# HMGI-C – High mobility group protein I-C, Gallus gallus [O73816]

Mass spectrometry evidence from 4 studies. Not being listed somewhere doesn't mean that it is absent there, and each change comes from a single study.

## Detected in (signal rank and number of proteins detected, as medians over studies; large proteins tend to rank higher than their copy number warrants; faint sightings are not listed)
  bursa of Fabricius (Gallus gallus with Reticuloendotheliosis virus) — #3300 of 5600 (1 study)

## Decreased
  chondrogenic micromass cultures from chicken embryonic limb bud chondroprogenitor cells; day 15 vs day 1 of chondrogenic culture: 1.6x (n=3)
  chondrogenic micromass cultures from chicken embryonic limb bud chondroprogenitor cells; day 6 vs day 1 of chondrogenic culture: 2.3x (n=3)

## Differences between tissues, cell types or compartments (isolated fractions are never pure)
  Gallus gallus embryo cells; migrasomes (collagen) vs cell body: 3.8x lower (n=3)
  Gallus gallus embryo cells; migrasomes (trypsin) vs cell body: 3.2x lower (n=2)

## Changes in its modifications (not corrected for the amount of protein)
  S44 phosphorylation (O73816): chicken embryos (blastoderm); cold storage at 16 °C for 1 day vs fresh: 1.8x lower (n=3)
  S44 phosphorylation (O73816): chicken embryos (blastoderm); diapause (cold storage at 16 °C for about a week) vs fresh: 1.9x lower (n=3)
  S44 phosphorylation (O73816): chicken embryos (blastoderm); 4 h incubation at 37.8 °C vs diapause: 2.5x higher (n=3)